Caenorhabditis elegans Probable V-type proton ATPase subunit F (vha-9)

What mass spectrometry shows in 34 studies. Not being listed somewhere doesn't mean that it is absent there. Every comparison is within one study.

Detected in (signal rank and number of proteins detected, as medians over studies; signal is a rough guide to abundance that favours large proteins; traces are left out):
whole body | no. 480 of 4900 (10 studies, middle half 270 to 660)
whole organism | no. 480 of 4100 (6 studies, 130 to 1800)
L4 larva | no. 480 of 3800 (2 studies, 430 to 530)
larva | no. 450 of 3300 (1 study)
intestine | no. 390 of 2100 (1 study)
dauer larva | no. 580 of 3100 (1 study)
whole animal | no. 720 of 4300 (5 studies, 40 to 2900)
adult worm | no. 560 of 2100 (1 study)
young adult | no. 930 of 4900 (3 studies, 290 to 2900)
embryo | no. 700 of 1900 (1 study)
whole worm | no. 660 of 1400 (1 study)
gonad | no. 1500 of 2500 (1 study)

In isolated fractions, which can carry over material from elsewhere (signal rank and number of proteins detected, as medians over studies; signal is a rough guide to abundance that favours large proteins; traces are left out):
whole-animal lysate, soluble fraction | no. 260 of 4000 (1 study)
L4 larva, mitochondria | no. 540 of 5900 (1 study)
whole animal, polysomes | no. 740 of 2900 (1 study)

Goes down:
added Hsp16.2 vs no added chaperone — insoluble fraction of lysate from non-synchronized hsp-17 deletion Caenorhabditis elegans heated at 37 °C — 4.8x (n=4)

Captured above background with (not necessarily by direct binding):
anti-Lys48-linked polyubiquitin IP vs anti-FLAG control IP — immunoprecipitates from wild-type Caenorhabditis elegans at day 5 of adulthood — quantified only in K48 polyUb IP (n=3)
GFP-BBLN-1 pull-down vs GFP alone — anti-GFP pull-downs from Caenorhabditis elegans animals grown in liquid culture — quantified only in BBLN-1 bait (n=3)
TurboID::PRG-1 pull-down vs TurboID::PIE-1 3'UTR control — TurboID proximity-labelling pull-downs from adult Caenorhabditis elegans — 3x (n=3)
TurboID::NPP-14 pull-down vs TurboID::PIE-1 3'UTR control — TurboID proximity-labelling pull-downs from adult Caenorhabditis elegans — 3.5x (n=3)

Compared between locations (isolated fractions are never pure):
gonad vs intestine, single-worm tissue — Caenorhabditis elegans — 16x lower (n=6)
gonad vs intestine, tissue pooled from five worms — Caenorhabditis elegans — 31x lower (n=4)
gonad vs intestine — Caenorhabditis elegans — 17x lower (n=3)